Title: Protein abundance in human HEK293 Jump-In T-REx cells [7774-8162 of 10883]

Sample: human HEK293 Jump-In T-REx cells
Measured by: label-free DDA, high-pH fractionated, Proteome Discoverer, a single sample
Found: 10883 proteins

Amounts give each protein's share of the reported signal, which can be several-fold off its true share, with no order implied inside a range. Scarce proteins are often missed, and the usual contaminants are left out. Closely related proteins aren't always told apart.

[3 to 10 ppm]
gene name	protein id	protein name
ABHD5	Q8WTS1	1-acylglycerol-3-phosphate O-acyltransferase ABHD5
ACBD7	Q8N6N7	Acyl-CoA-binding domain-containing protein 7
ARL15	Q9NXU5	ADP-ribosylation factor-like protein 15
ASB4	Q9Y574	Ankyrin repeat and SOCS box protein 4
ASGR2	P07307	Asialoglycoprotein receptor 2
ATXN1L	P0C7T5	Ataxin-1-like
BBS9	Q3SYG4	Protein PTHB1
CDK10	Q15131	Cyclin-dependent kinase 10
CENPK	Q9BS16	Centromere protein K
CENPP	Q6IPU0	Centromere protein P
DCBLD2	Q96PD2	Discoidin, CUB and LCCL domain-containing protein 2
DNAJC15	Q9Y5T4	DnaJ homolog subfamily C member 15
DNMT3B	Q9UBC3	DNA (cytosine-5)-methyltransferase 3B
E2F7	Q96AV8	Transcription factor E2F7
EPHA3	P29320	Ephrin type-A receptor 3
FBXW5	Q969U6	F-box/WD repeat-containing protein 5
FLT4	P35916	Vascular endothelial growth factor receptor 3
FOXA1	P55317	Hepatocyte nuclear factor 3-alpha
FOXJ3	Q9UPW0	Forkhead box protein J3
GSDMD	P57764	Gasdermin-D
HIGD2A	Q9BW72	HIG1 domain family member 2A, mitochondrial
KLHL36	Q8N4N3	Kelch-like protein 36
LY75	O60449	Lymphocyte antigen 75
MAPKAPK5	Q8IW41	MAP kinase-activated protein kinase 5
MCTP2	Q6DN12	Multiple C2 and transmembrane domain-containing protein 2
MEIS1	O00470	Homeobox protein Meis1
MIER2	Q8N344	Mesoderm induction early response protein 2
MST1R	Q04912	Macrophage-stimulating protein receptor
NGEF	Q8N5V2	Ephexin-1
PARP10	Q53GL7	Protein mono-ADP-ribosyltransferase PARP10
PLXND1	Q9Y4D7	Plexin-D1
PRELID1	Q9Y255	PRELI domain-containing protein 1, mitochondrial
PRR14	Q9BWN1	Proline-rich protein 14
PXYLP1	Q8TE99	2-phosphoxylose phosphatase 1
RAP1GAP	P47736	Rap1 GTPase-activating protein 1
RHBDD3	Q9Y3P4	Rhomboid domain-containing protein 3
RNF11	Q9Y3C5	RING finger protein 11
RPH3A	Q9Y2J0	Rabphilin-3A
RRAS	P10301	Ras-related protein R-Ras
S100A4	P26447	Protein S100-A4
S100PBP	Q96BU1	S100P-binding protein
SARAF	Q96BY9	Store-operated calcium entry-associated regulatory factor
SCAP	Q12770	Sterol regulatory element-binding protein cleavage-activating protein
SDHAF1	A6NFY7	Succinate dehydrogenase assembly factor 1, mitochondrial
SH2D3A	Q9BRG2	SH2 domain-containing protein 3A
SLC25A32	Q9H2D1	Solute carrier family 25 member 32
SLC31A1	O15431	High affinity copper uptake protein 1
SLC9A6	Q92581	Sodium/hydrogen exchanger 6
STRIP2	Q9ULQ0	Striatin-interacting protein 2
SULT1A4	P0DMN0	Sulfotransferase 1A4
TBPL1	P62380	TATA box-binding protein-like 1
TIMP3	P35625	Metalloproteinase inhibitor 3
TMCO3	Q6UWJ1	Transmembrane and coiled-coil domain-containing protein 3
TNFRSF10A	O00220	Tumor necrosis factor receptor superfamily member 10A
TRIM44	Q96DX7	Tripartite motif-containing protein 44
TRMT2B	Q96GJ1	tRNA (uracil-5-)-methyltransferase homolog B
TYR	P14679	Tyrosinase
UBE3B	Q7Z3V4	Ubiquitin-protein ligase E3B
UQCC6	Q69YU5	Ubiquinol-cytochrome c reductase complex assembly factor 6
VAV3	Q9UKW4	Guanine nucleotide exchange factor VAV3
ZBTB17	Q13105	Zinc finger and BTB domain-containing protein 17
ZMAT3	Q9HA38	Zinc finger matrin-type protein 3
ZNF16	P17020	Zinc finger protein 16
ZNF226	Q9NYT6	Zinc finger protein 226
ZNF335	Q9H4Z2	Zinc finger protein 335
ZNF521	Q96K83	Zinc finger protein 521
ZNF526	Q8TF50	Zinc finger protein 526
ZNF696	Q9H7X3	Zinc finger protein 696
ZRANB1	Q9UGI0	Ubiquitin thioesterase ZRANB1
ZSCAN2	Q7Z7L9	Zinc finger and SCAN domain-containing protein 2

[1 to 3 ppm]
symbol	accession	name
AADAT	Q8N5Z0	Kynurenine/alpha-aminoadipate aminotransferase, mitochondrial
ABHD17A	Q96GS6	Alpha/beta hydrolase domain-containing protein 17A
ABHD2	P08910	Monoacylglycerol lipase ABHD2
ACSS3	Q9H6R3	Acyl-CoA synthetase short-chain family member 3, mitochondrial
ACTR3B	Q9P1U1	Actin-related protein 3B
ADIPOR1	Q96A54	Adiponectin receptor protein 1
AKIRIN2	Q53H80	Akirin-2
ANAPC11	Q9NYG5	Anaphase-promoting complex subunit 11
ANKRD39	Q53RE8	Ankyrin repeat domain-containing protein 39
ANKRD49	Q8WVL7	Ankyrin repeat domain-containing protein 49
ANO1	Q5XXA6	Anoctamin-1
ARHGAP22	Q7Z5H3	Rho GTPase-activating protein 22
ARL5B	Q96KC2	ADP-ribosylation factor-like protein 5B
ASB3	Q9Y575	Ankyrin repeat and SOCS box protein 3
ATG12	O94817	Ubiquitin-like protein ATG12
ATP2A3	Q93084	Sarcoplasmic/endoplasmic reticulum calcium ATPase 3
ATXN1	P54253	Ataxin-1
B4GALNT3	Q6L9W6	Beta-1,4-N-acetylgalactosaminyltransferase 3
BACE1	P56817	Beta-secretase 1
BACH2	Q9BYV9	Transcription regulator protein BACH2
BLTP1	Q2LD37	Bridge-like lipid transfer protein family member 1
BNIP2	Q12982	BCL2/adenovirus E1B 19 kDa protein-interacting protein 2
BRSK2	Q8IWQ3	Serine/threonine-protein kinase BRSK2
BTBD9	Q96Q07	BTB/POZ domain-containing protein 9
C11orf96	Q7Z7L8	Uncharacterized protein C11orf96
C15orf61	A6NNL5	Uncharacterized protein C15orf61
C1GALT1C1	Q96EU7	C1GALT1-specific chaperone 1
C1orf43	Q9BWL3	Protein C1orf43
C2orf76	Q3KRA6	UPF0538 protein C2orf76
C9orf40	Q8IXQ3	Uncharacterized protein C9orf40
CA12	O43570	Carbonic anhydrase 12
CADPS	Q9ULU8	Calcium-dependent secretion activator 1
CASP4	P49662	Caspase-4
CAVIN2	O95810	Caveolae-associated protein 2
CBFA2T2	O43439	Protein CBFA2T2
CCDC28B	Q9BUN5	Coiled-coil domain-containing protein 28B
CCDC71	Q8IV32	Coiled-coil domain-containing protein 71
CCDC8	Q9H0W5	Coiled-coil domain-containing protein 8
CCDC82	Q8N4S0	Coiled-coil domain-containing protein 82
CCNC	P24863	Cyclin-C
CCND2	P30279	G1/S-specific cyclin-D2
CD14	P08571	Monocyte differentiation antigen CD14
CDKN1B	P46527	Cyclin-dependent kinase inhibitor 1B
CDKN2AIPNL	Q96HQ2	CDKN2AIP N-terminal-like protein
CDKN2C	P42773	Cyclin-dependent kinase 4 inhibitor C
CEBPZOS	A8MTT3	Protein CEBPZOS
CEMIP	Q8WUJ3	Cell migration-inducing and hyaluronan-binding protein
CEP128	Q6ZU80	Centrosomal protein of 128 kDa
CEP68	Q76N32	Centrosomal protein of 68 kDa
CEP83	Q9Y592	Centrosomal protein of 83 kDa
CES3	Q6UWW8	Carboxylesterase 3
CHST13	Q8NET6	Carbohydrate sulfotransferase 13
CHST3	Q7LGC8	Carbohydrate sulfotransferase 3
CHTF8	P0CG13	Chromosome transmission fidelity protein 8 homolog
CIBAR1	A1XBS5	CBY1-interacting BAR domain-containing protein 1
CLDN3	O15551	Claudin-3
CMTM4	Q8IZR5	CKLF-like MARVEL transmembrane domain-containing protein 4
CNEP1R1	Q8N9A8	Nuclear envelope phosphatase-regulatory subunit 1
CNTLN	Q9NXG0	Centlein
CNTRL	Q7Z7A1	Centriolin
COX18	Q8N8Q8	Cytochrome c oxidase assembly protein COX18, mitochondrial
CR2	P20023	Complement receptor type 2
CRACR2B	Q8N4Y2	EF-hand calcium-binding domain-containing protein 4A
CRYBG2	Q8N1P7	Beta/gamma crystallin domain-containing protein 2
CSNK1G1	Q9HCP0	Casein kinase I isoform gamma-1
CYB5D2	Q8WUJ1	Neuferricin
DBF4	Q9UBU7	Protein DBF4 homolog A
DCLK2	Q8N568	Serine/threonine-protein kinase DCLK2
DDX60L	Q5H9U9	Probable ATP-dependent RNA helicase DDX60-like
DEF8	Q6ZN54	Differentially expressed in FDCP 8 homolog
DEPDC1B	Q8WUY9	DEP domain-containing protein 1B
DESI2	Q9BSY9	Deubiquitinase DESI2
DET1	Q7L5Y6	DET1 homolog
DLX5	P56178	Homeobox protein DLX-5
DUSP14	O95147	Dual specificity protein phosphatase 14
DYRK1B	Q9Y463	Dual specificity tyrosine-phosphorylation-regulated kinase 1B
DYRK2	Q92630	Dual specificity tyrosine-phosphorylation-regulated kinase 2
EBF2	Q9HAK2	Transcription factor COE2
ELAC1	Q9H777	Zinc phosphodiesterase ELAC protein 1
ELL3	Q9HB65	RNA polymerase II elongation factor ELL3
ENTPD6	O75354	Ectonucleoside triphosphate diphosphohydrolase 6
EPHB3	P54753	Ephrin type-B receptor 3
ETV6	P41212	Transcription factor ETV6
FAM110A	Q9BQ89	Protein FAM110A
FAM204A	Q9H8W3	Protein FAM204A
FAM53B	Q14153	Protein FAM53B
FAM83F	Q8NEG4	Protein FAM83F
FANCE	Q9HB96	Fanconi anemia group E protein
FANCL	Q9NW38	E3 ubiquitin-protein ligase FANCL
FAP	Q12884	Prolyl endopeptidase FAP
FBXW4	P57775	F-box/WD repeat-containing protein 4
FGD6	Q6ZV73	FYVE, RhoGEF and PH domain-containing protein 6
FGFR4	P22455	Fibroblast growth factor receptor 4
FHIP1A	Q05DH4	FHF complex subunit HOOK-interacting protein 1A
FTL	P02792	Ferritin light chain
FZR1	Q9UM11	Fizzy-related protein homolog
GABARAPL1	Q9H0R8	Gamma-aminobutyric acid receptor-associated protein-like 1
GATA4	P43694	Transcription factor GATA-4
GFI1	Q99684	Zinc finger protein Gfi-1
GNG11	P61952	Guanine nucleotide-binding protein G(I)/G(S)/G(O) subunit gamma-11
GPN2	Q9H9Y4	GPN-loop GTPase 2
GPR180	Q86V85	Integral membrane protein GPR180
GRHL2	Q6ISB3	Grainyhead-like protein 2 homolog
GTF2H5	Q6ZYL4	General transcription factor IIH subunit 5
HERPUD2	Q9BSE4	Homocysteine-responsive endoplasmic reticulum-resident ubiquitin-like domain member 2 protein
HEXD	Q8WVB3	Hexosaminidase D
HMBOX1	Q6NT76	Homeobox-containing protein 1
HOXC4	P09017	Homeobox protein Hox-C4
HOXD4	P09016	Homeobox protein Hox-D4
HSF2	Q03933	Heat shock factor protein 2
HYKK	A2RU49	Hydroxylysine kinase
IFI30	P13284	Gamma-interferon-inducible lysosomal thiol reductase
IFT20	Q8IY31	Intraflagellar transport protein 20 homolog
IGFBP2	P18065	Insulin-like growth factor-binding protein 2
IKZF2	Q9UKS7	Zinc finger protein Helios
IKZF4	Q9H2S9	Zinc finger protein Eos
IKZF5	Q9H5V7	Zinc finger protein Pegasus
ITGB8	P26012	Integrin beta-8
JADE1	Q6IE81	Protein Jade-1
JAM2	P57087	Junctional adhesion molecule B
KBTBD8	Q8NFY9	Kelch repeat and BTB domain-containing protein 8
KCNAB2	Q13303	Voltage-gated potassium channel subunit beta-2
KDM4C	Q9H3R0	Lysine-specific demethylase 4C
KIAA1191	Q96A73	Putative monooxygenase p33MONOX
KLF13	Q9Y2Y9	Krueppel-like factor 13
KLHDC2	Q9Y2U9	Kelch domain-containing protein 2
KLHL25	Q9H0H3	Kelch-like protein 25
KMT5A	Q9NQR1	N-lysine methyltransferase KMT5A
KPTN	Q9Y664	KICSTOR complex protein kaptin
L3MBTL4	Q8NA19	Lethal(3)malignant brain tumor-like protein 4
LAMC2	Q13753	Laminin subunit gamma-2
LAMTOR4	Q0VGL1	Ragulator complex protein LAMTOR4
LEPR	P48357	Leptin receptor
LMOD1	P29536	Leiomodin-1
LONRF3	Q496Y0	LON peptidase N-terminal domain and RING finger protein 3
LOX	P28300	Protein-lysine 6-oxidase
LRIG2	O94898	Leucine-rich repeats and immunoglobulin-like domains protein 2
LRMDA	Q9H2I8	Leucine-rich melanocyte differentiation-associated protein
LRP10	Q7Z4F1	Low-density lipoprotein receptor-related protein 10
LRP12	Q9Y561	Low-density lipoprotein receptor-related protein 12
LRRC8B	Q6P9F7	Volume-regulated anion channel subunit LRRC8B
MAOB	P27338	Amine oxidase [flavin-containing] B
MAP3K3	Q99759	Mitogen-activated protein kinase kinase kinase 3
MAP4K2	Q12851	Mitogen-activated protein kinase kinase kinase kinase 2
METTL21A	Q8WXB1	Protein N-lysine methyltransferase METTL21A
MEX3A	A1L020	RNA-binding protein MEX3A
MFSD10	Q14728	Major facilitator superfamily domain-containing protein 10
MFSD5	Q6N075	Molybdate-anion transporter
MFSD6	Q6ZSS7	Major facilitator superfamily domain-containing protein 6
MICALL2	Q8IY33	MICAL-like protein 2
MINDY2	Q8NBR6	Ubiquitin carboxyl-terminal hydrolase MINDY-2
MINDY4	Q4G0A6	Probable ubiquitin carboxyl-terminal hydrolase MINDY-4
MLLT6	P55198	Protein AF-17
MLX	Q9UH92	Max-like protein X
MNT	Q99583	Max-binding protein MNT
MNX1	P50219	Motor neuron and pancreas homeobox protein 1
MOB3B	Q86TA1	MOB kinase activator 3B
MOSPD1	Q9UJG1	Motile sperm domain-containing protein 1
MTFR2	Q6P444	Mitochondrial fission regulator 2
MTSS2	Q765P7	Protein MTSS 2
MXI1	P50539	Max-interacting protein 1
MYADM	Q96S97	Myeloid-associated differentiation marker
MYC	P01106	Myc proto-oncogene protein
NAB2	Q15742	NGFI-A-binding protein 2
NAPB	Q9H115	Beta-soluble NSF attachment protein
NAT1	P18440	Arylamine N-acetyltransferase 1
NATD1	Q8N6N6	Protein NATD1
NCOA4	Q13772	Nuclear receptor coactivator 4
NDFIP1	Q9BT67	NEDD4 family-interacting protein 1
NDRG4	Q9ULP0	Protein NDRG4
NECTIN4	Q96NY8	Nectin-4
NRP2	O60462	Neuropilin-2
NUS1	Q96E22	Dehydrodolichyl diphosphate synthase complex subunit NUS1
OAZ1	P54368	Ornithine decarboxylase antizyme 1
OSBP2	Q969R2	Oxysterol-binding protein 2
OTUD3	Q5T2D3	OTU domain-containing protein 3
P2RX4	Q99571	P2X purinoceptor 4
PACSIN1	Q9BY11	Protein kinase C and casein kinase substrate in neurons protein 1
PARD3B	Q8TEW8	Partitioning defective 3 homolog B
PAX9	P55771	Paired box protein Pax-9
PCBD2	Q9H0N5	Pterin-4-alpha-carbinolamine dehydratase 2
PCGF3	Q3KNV8	Polycomb group RING finger protein 3
PCSK9	Q8NBP7	Proprotein convertase subtilisin/kexin type 9
PDE1B	Q01064	Dual specificity calcium/calmodulin-dependent 3',5'-cyclic nucleotide phosphodiesterase 1B
PDZRN3	Q9UPQ7	E3 ubiquitin-protein ligase PDZRN3
PELI2	Q9HAT8	E3 ubiquitin-protein ligase pellino homolog 2
PER1	O15534	Period circadian protein homolog 1
PEX12	O00623	Peroxisome assembly protein 12
PEX7	O00628	Peroxisomal targeting signal 2 receptor
PGAP4	Q9BRR3	GPI-N-acetylgalactosamine transferase PGAP4
PHLDA1	Q8WV24	Pleckstrin homology-like domain family A member 1
PIGN	O95427	GPI ethanolamine phosphate transferase 1
PIP4P2	Q8N4L2	Type 2 phosphatidylinositol 4,5-bisphosphate 4-phosphatase
PITPNC1	Q9UKF7	Cytoplasmic phosphatidylinositol transfer protein 1
PJA1	Q8NG27	E3 ubiquitin-protein ligase Praja-1
PLCL1	Q15111	Inactive phospholipase C-like protein 1
PLEKHG4	Q58EX7	Puratrophin-1
POLI	Q9UNA4	DNA polymerase iota
POMP	Q9Y244	Proteasome maturation protein
PPARD	Q03181	Peroxisome proliferator-activated receptor delta
PPP1R12B	O60237	Protein phosphatase 1 regulatory subunit 12B
PPP1R3E	Q9H7J1	Protein phosphatase 1 regulatory subunit 3E
PRNP	P04156	Major prion protein
PRXL2C	Q7RTV5	Peroxiredoxin-like 2C
PTPN21	Q16825	Tyrosine-protein phosphatase non-receptor type 21
RABL2B	Q9UNT1	Rab-like protein 2B
RBL2	Q08999	Retinoblastoma-like protein 2
RBPMS	Q93062	RNA-binding protein with multiple splicing
RGS12	O14924	Regulator of G-protein signaling 12
RHBDF1	Q96CC6	Inactive rhomboid protein 1
RIPK4	P57078	Receptor-interacting serine/threonine-protein kinase 4
RLBP1	P12271	Retinaldehyde-binding protein 1
RNF8	O76064	E3 ubiquitin-protein ligase RNF8
ROR1	Q01973	Inactive tyrosine-protein kinase transmembrane receptor ROR1
RPS6KC1	Q96S38	Ribosomal protein S6 kinase delta-1
RUNDC1	Q96C34	RUN domain-containing protein 1
SALL1	Q9NSC2	Sal-like protein 1
SC5D	O75845	Lathosterol oxidase
SCML1	Q9UN30	Sex comb on midleg-like protein 1
SDHAF2	Q9NX18	Succinate dehydrogenase assembly factor 2, mitochondrial
SDHD	O14521	Succinate dehydrogenase [ubiquinone] cytochrome b small subunit, mitochondrial
SDK2	Q58EX2	Protein sidekick-2
SEMA4B	Q9NPR2	Semaphorin-4B
SEMA4D	Q92854	Semaphorin-4D
SEMA7A	O75326	Semaphorin-7A
SENP8	Q96LD8	Sentrin-specific protease 8
SERAC1	Q96JX3	Protein SERAC1
SEZ6L2	Q6UXD5	Seizure 6-like protein 2
SFMBT2	Q5VUG0	Scm-like with four MBT domains protein 2
SFT2D2	O95562	Vesicle transport protein SFT2B
SGO1	Q5FBB7	Shugoshin 1
SH2B3	Q9UQQ2	SH2B adapter protein 3
SHQ1	Q6PI26	Protein SHQ1 homolog
SIK2	Q9H0K1	Serine/threonine-protein kinase SIK2
SLC23A2	Q9UGH3	Solute carrier family 23 member 2
SLC25A17	O43808	Peroxisomal membrane protein PMP34
SLC4A4	Q9Y6R1	Electrogenic sodium bicarbonate cotransporter 1
SMOC1	Q9H4F8	SPARC-related modular calcium-binding protein 1
SMUG1	Q53HV7	Single-strand selective monofunctional uracil DNA glycosylase
SNAPC3	Q92966	snRNA-activating protein complex subunit 3
SOWAHA	Q2M3V2	Ankyrin repeat domain-containing protein SOWAHA
SOX4	Q06945	Transcription factor SOX-4
SOX5	P35711	Transcription factor SOX-5
SPATA2	Q9UM82	Spermatogenesis-associated protein 2
SPIDR	Q14159	DNA repair-scaffolding protein
SREBF1	P36956	Sterol regulatory element-binding protein 1
SRSF12	Q8WXF0	Serine/arginine-rich splicing factor 12
SSH1	Q8WYL5	Protein phosphatase Slingshot homolog 1
STK17A	Q9UEE5	Serine/threonine-protein kinase 17A
STON2	Q8WXE9	Stonin-2
SUPT3H	O75486	Transcription initiation protein SPT3 homolog
SUV39H2	Q9H5I1	Histone-lysine N-methyltransferase SUV39H2
SWSAP1	Q6NVH7	ATPase SWSAP1
SYNC	Q9H7C4	Syncoilin
SYNGR1	O43759	Synaptogyrin-1
SYTL5	Q8TDW5	Synaptotagmin-like protein 5
TBC1D14	Q9P2M4	TBC1 domain family member 14
TBC1D16	Q8TBP0	TBC1 domain family member 16
TBC1D31	Q96DN5	TBC1 domain family member 31
TBC1D8	O95759	TBC1 domain family member 8
TBL1Y	Q9BQ87	F-box-like/WD repeat-containing protein TBL1Y
TBP	P20226	TATA-box-binding protein
TBX18	O95935	T-box transcription factor TBX18
TC2N	Q8N9U0	Tandem C2 domains nuclear protein
TCEA2	Q15560	Transcription elongation factor A protein 2
TCF19	Q9Y242	Transcription factor 19
TCTN3	Q6NUS6	Tectonic-3
TFAP2A	P05549	Transcription factor AP-2-alpha
TFEB	P19484	Transcription factor EB
TIMM22	Q9Y584	Mitochondrial import inner membrane translocase subunit Tim22
TM2D3	Q9BRN9	TM2 domain-containing protein 3
TMC5	Q6UXY8	Transmembrane channel-like protein 5
TMEM135	Q86UB9	Transmembrane protein 135
TMEM163	Q8TC26	Transmembrane protein 163
TMEM62	Q0P6H9	Transmembrane protein 62
TMEM87B	Q96K49	Transmembrane protein 87B
TNS2	Q63HR2	Tensin-2
TOR2A	Q5JU69	Torsin-2A
TOR4A	Q9NXH8	Torsin-4A
TRIM68	Q6AZZ1	E3 ubiquitin-protein ligase TRIM68
TRIM72	Q6ZMU5	Tripartite motif-containing protein 72
TRMT12	Q53H54	tRNA wybutosine-synthesizing protein 2 homolog
TRMT44	Q8IYL2	Probable tRNA (uracil-O(2)-)-methyltransferase
TRPT1	Q86TN4	tRNA 2'-phosphotransferase 1
TSC22D2	O75157	TSC22 domain family protein 2
TTC8	Q8TAM2	Tetratricopeptide repeat protein 8
TTYH2	Q9BSA4	Protein tweety homolog 2
UBE2Q2	Q8WVN8	Ubiquitin-conjugating enzyme E2 Q2
UGCG	Q16739	Ceramide glucosyltransferase
UNC93B1	Q9H1C4	Protein unc-93 homolog B1
USP31	Q70CQ4	Ubiquitin carboxyl-terminal hydrolase 31
VANGL2	Q9ULK5	Vang-like protein 2
VASN	Q6EMK4	Vasorin
VILL	O15195	Villin-like protein
WDFY2	Q96P53	WD repeat and FYVE domain-containing protein 2
WDR53	Q7Z5U6	WD repeat-containing protein 53
YIF1A	O95070	Protein YIF1A
ZBED4	O75132	Zinc finger BED domain-containing protein 4
ZBTB18	Q99592	Zinc finger and BTB domain-containing protein 18
ZBTB5	O15062	Zinc finger and BTB domain-containing protein 5
ZCCHC10	Q8TBK6	Zinc finger CCHC domain-containing protein 10
ZDHHC3	Q9NYG2	Palmitoyltransferase ZDHHC3
ZFP37	Q9Y6Q3	Zinc finger protein 37 homolog
ZGRF1	Q86YA3	5'-3' DNA helicase ZGRF1
ZMIZ2	Q8NF64	Zinc finger MIZ domain-containing protein 2
ZNF3	P17036	Zinc finger protein 3
ZNF319	Q9P2F9	Zinc finger protein 319
ZNF32	P17041	Zinc finger protein 32
ZNF324	O75467	Zinc finger protein 324A
ZNF331	Q9NQX6	Zinc finger protein 331
ZNF354C	Q86Y25	Zinc finger protein 354C
ZNF362	Q5T0B9	Zinc finger protein 362
ZNF420	Q8TAQ5	Zinc finger protein 420
ZNF485	Q8NCK3	Zinc finger protein 485
ZNF518A	Q6AHZ1	Zinc finger protein 518A
ZNF625	Q96I27	Zinc finger protein 625
ZNF777	Q9ULD5	Zinc finger protein 777
ZNF845	Q96IR2	Zinc finger protein 845
ZNF93	P35789	Zinc finger protein 93